== BTLA-associated proteins purified from unstimulated mouse CD4+ effector T cells ==

Mouse CD4+ T cells were activated with anti-CD3 and anti-CD28, then rested in IL-2 to give effector cells. In knock-in mice, endogenous BTLA, a coinhibitory receptor related to PD-1, carries a C-terminal Twin-Strep-tag, so BTLA and its bound partners can be captured on Strep-Tactin. Purifications from tagged cells are compared with identical purifications from wild-type cells carrying untagged BTLA, here without any stimulation.

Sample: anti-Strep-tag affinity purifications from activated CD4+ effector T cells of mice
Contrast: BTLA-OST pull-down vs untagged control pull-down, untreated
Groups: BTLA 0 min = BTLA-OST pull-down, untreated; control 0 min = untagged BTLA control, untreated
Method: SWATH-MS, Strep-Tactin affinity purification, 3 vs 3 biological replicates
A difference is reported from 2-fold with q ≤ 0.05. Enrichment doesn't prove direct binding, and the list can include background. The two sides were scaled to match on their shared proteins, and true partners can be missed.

Of 279 proteins compared, 3 were enriched.

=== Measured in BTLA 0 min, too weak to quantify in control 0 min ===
Btla: 3/3 replicates
Kpnb1: 3/3 replicates
Xpo1: 3/3 replicates

Without stimulation, importin beta-1 (Kpnb1) and exportin-1 (Xpo1) pass as enriched besides BTLA itself. These nuclear transport receptors have no known link to BTLA; they often turn up in affinity purifications and should be treated with caution.